## ZNF276 Zinc finger protein 276, Homo sapiens

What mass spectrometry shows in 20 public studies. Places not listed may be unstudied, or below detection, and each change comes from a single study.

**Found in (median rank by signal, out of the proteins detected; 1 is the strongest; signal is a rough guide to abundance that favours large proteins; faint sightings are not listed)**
substantia nigra [no. 1000 of 5200 (1 study)]
CD4+CCR6+ T cells [no. 2900 of 5000 (1 study)]
naive T cells [no. 3100 of 5400 (1 study)]
JJN-3 cells [no. 4300 of 8400 (1 study)]
memory T cells [no. 3500 of 5500 (1 study)]
liver metastasis [no. 4100 of 7000 (1 study)]
peripheral blood mononuclear cells [no. 4000 of 6300 (1 study)]
NCI-H929 cells [no. 5000 of 8500 (1 study)]
CD4+ T cells [no. 4800 of 7700 (1 study)]

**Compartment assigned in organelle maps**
high-density nucleosol, including ribosome [HCC827 cells, MCF7 cells, NCI-H322 cells, U251 cells]
nucleus [NCI-H1568 cells, NCI-H1975 cells, NCI-H2009 cells, NCI-H727 cells]

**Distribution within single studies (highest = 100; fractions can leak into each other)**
HCC70 cells 100, HCC1937 cells 88, MCF7 cells 79, LCC2 cells 79, down to SK-BR-3 cells 46

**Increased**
auxin-induced UPF1 depletion (12 h) vs DMSO, in human HCT116 cells with auxin-inducible degron-tagged UPF1: 2.2x (n=3)
auxin-induced UPF1 depletion (15 h) vs DMSO, in human HCT116 cells with auxin-inducible degron-tagged UPF1: 2.1x (n=5)
auxin-induced UPF1 depletion (18 h) vs DMSO, in human HCT116 cells with auxin-inducible degron-tagged UPF1: 2.6x (n=5)
auxin-induced UPF1 depletion (24 h) vs DMSO, in human HCT116 cells with auxin-inducible degron-tagged UPF1: 3x (n=4)
Torin2 (24 h) vs DMSO, in human HMC3 microglial cells: 3.6x (n=3)
day 4 vs day 0 of neuronal differentiation, in H9 human embryonic stem cells differentiating into induced neurons by NGN2 induction: 1.4x (n=2)
day 6 vs day 0 of neuronal differentiation, in H9 human embryonic stem cells differentiating into induced neurons by NGN2 induction: 1.6x (n=2)
day 8 vs day 0 of neuronal differentiation, in H9 human embryonic stem cells differentiating into induced neurons by NGN2 induction: 1.8x (n=2)
day 10 vs day 0 of neuronal differentiation, in H9 human embryonic stem cells differentiating into induced neurons by NGN2 induction: 1.5x (n=2)
day 12 vs day 0 of neuronal differentiation, in H9 human embryonic stem cells differentiating into induced neurons by NGN2 induction: 1.5x (n=2)

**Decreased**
covalent PIN1 inhibitor CL41 vs DMSO, in cultured human cells: 1.3x (n=2)
CB039 (24 h) vs DMSO, in human HCT-116 colon cancer cells: 2.4x (n=4)
CB093 (24 h) vs DMSO, in human HCT-116 colon cancer cells: 1.7x (n=4)
palbociclib (7 days) vs DMSO, in serum-containing medium, in human MDA-MB-231 breast cancer cells: 1.9x (n=2)
palbociclib (7 days) vs DMSO, serum-free medium for the last 24 h, in human MDA-MB-231 breast cancer cells: 1.6x (n=3)
500 nM brequinar (7 days) vs DMSO, in human PaTu-8902 pancreatic cancer cells: 1.3x (n=3)
5 uM brequinar (7 days) vs DMSO, in human PaTu-8902 pancreatic cancer cells: 2.2x (n=3)
JNJ-64619178 plus indisulam (96 h) vs DMSO, in human PSN1 pancreatic cancer cells: 1.7x (n=8)

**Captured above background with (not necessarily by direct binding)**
guanidine-extracted ECM-enriched fraction vs tissue lysis buffer soluble fraction, in engineered vascular tissues (fibrin-based 3D hydrogels) from primary human aortic smooth muscle cells, deglycosylated: 12x (n=7)

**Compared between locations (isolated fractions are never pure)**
nucleus vs cytosol, resting cells, in Homo sapiens CD4+ T cells: 2.9x higher (n=3)